== Acinetobacter baumannii desA3_2 – Acyl-CoA desaturase ==

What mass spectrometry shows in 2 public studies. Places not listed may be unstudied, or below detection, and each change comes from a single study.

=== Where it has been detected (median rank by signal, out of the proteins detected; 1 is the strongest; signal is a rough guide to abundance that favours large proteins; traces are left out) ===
- cultured cells: no. 850 of 1300 (1 study)

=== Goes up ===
- cultured Acinetobacter baumannii multi-drug resistant environmental strain AB472 cells grown in LB broth; lyophilized vs flash-frozen cell pellets before bead-beating: 4.9-fold (n=5)

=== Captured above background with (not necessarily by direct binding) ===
- Acinetobacter baumannii ATCC 17978 cultures, streptavidin pull-downs after photoaffinity labelling; 1x MIC photoaffinity probe with UV vs DMSO control without probe: 3.6-fold (n=4)
- Acinetobacter baumannii ATCC 17978 cultures, streptavidin pull-downs after photoaffinity labelling; 1x MIC photoaffinity probe with UV vs the same probe without UV: 3.6-fold (n=4)